**Equus caballus MACROH2A1 (MacroH2A.1 histone)**

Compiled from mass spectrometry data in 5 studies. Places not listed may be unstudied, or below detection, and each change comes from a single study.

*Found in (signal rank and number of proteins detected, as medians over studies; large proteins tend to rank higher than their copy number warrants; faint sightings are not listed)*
• endometrium  no. 55 of 2000 (1 study)
• articular cartilage  no. 220 of 3000 (1 study)
• dental pulp  no. 220 of 880 (1 study)
• myofibroblasts  no. 450 of 3200 (1 study)
• superficial digital flexor tendon  no. 1000 of 4600 (1 study)
• common digital extensor tendon  no. 1400 of 3800 (1 study)
• deep digital flexor tendon  no. 1900 of 3900 (1 study)

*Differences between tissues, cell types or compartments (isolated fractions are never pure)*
• Equus caballus; deep digital flexor tendon vs common digital extensor tendon: 1.8x lower (n=19)
• Equus caballus; superficial digital flexor tendon vs common digital extensor tendon: 1.5x higher (n=19)